Title: Acylcarnitine profile of WM3311 human melanoma xenograft tumors in mice on a control diet

Tumors from immunocompromised mice carrying xenografts of WM3311 were profiled. WM3311 is a human melanoma line without BRAF or NRAS mutations, and the mice were fed a standard control diet. Carnitine and its acyl esters, which carry acyl groups into and out of mitochondria, were quantified by targeted LC-MS/MS in whole-tumor extracts.

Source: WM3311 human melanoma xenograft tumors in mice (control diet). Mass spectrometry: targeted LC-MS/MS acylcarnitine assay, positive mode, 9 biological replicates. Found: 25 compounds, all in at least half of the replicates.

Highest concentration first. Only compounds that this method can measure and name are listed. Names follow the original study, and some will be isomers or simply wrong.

rank	compound
1	Carnitine
2	CAR 2:0
3	CAR 4:0
4	CAR 18:1
5	Isobutyrylcarnitine
6	CAR 16:0
7	CAR 3:0
8	CAR 4:0;OH
9	CAR 18:0
10	CAR 5:1
11	CAR 18:2
12	CAR 14:0
13	Isovalerylcarnitine
14	CAR 20:4
15	CAR 6:0
16	CAR 12:0
17	CAR 4:0;DC
18	CAR 18:0;OH
19	CAR 16:0;OH
20	CAR 5:0
21	CAR 8:0
22	CAR 10:0
23	CAR 6:0;OH
24	CAR 16:1;OH
25	CAR 12:0;OH

Free carnitine and acetylcarnitine make up most of the pool. Short branched-chain species linked to amino-acid breakdown are relatively prominent: isobutyrylcarnitine from valine and CAR 5:1, which is often tiglylcarnitine from isoleucine. Host stroma and blood within the tumors contribute to the signal.